## Mus musculus Tshz3, Teashirt homolog 3 [Q8CGV9]

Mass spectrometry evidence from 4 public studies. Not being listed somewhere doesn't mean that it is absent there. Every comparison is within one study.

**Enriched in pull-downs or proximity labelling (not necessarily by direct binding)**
• streptavidin pull-downs from mouse embryonic stem cells stably expressing BirA* fusion proteins; BirA*-LSD1 pull-down vs BirA*-NLS, retinoic acid for 66 h: 7.8-fold (n=4)

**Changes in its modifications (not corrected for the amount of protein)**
• S333 phosphorylation (Q8CGV9): mouse NIH3T3 cell clones stably expressing human Erk1; day 3 vs day 1 after plating, Erk1 R84H: 2.4-fold lower (n=3)
• S672 phosphorylation (Q8CGV9): quiescent primary lung fibroblasts from mice, grown to confluence in culture; 450 mOsm/l medium vs 350 mOsm/l control, both at 37 °C: 1.6-fold lower (n=2)
• S682 phosphorylation (Q8CGV9): quiescent primary lung fibroblasts from mice, grown to confluence in culture; 450 mOsm/l medium vs 350 mOsm/l control, both at 37 °C: 1.7-fold lower (n=2)
• S92 phosphorylation (Q8CGV9): hippocampus of adult male C57BL/6N mice; pilocarpine-induced status epilepticus vs mock treatment, both 24 h after, diazepam given to both: 1.7-fold lower (n=4)
• T642 and/or S644 phosphorylation (Q8CGV9): quiescent primary lung fibroblasts from mice, grown to confluence in culture; 450 mOsm/l medium vs 350 mOsm/l control, both at 37 °C: 1.5-fold lower (n=2)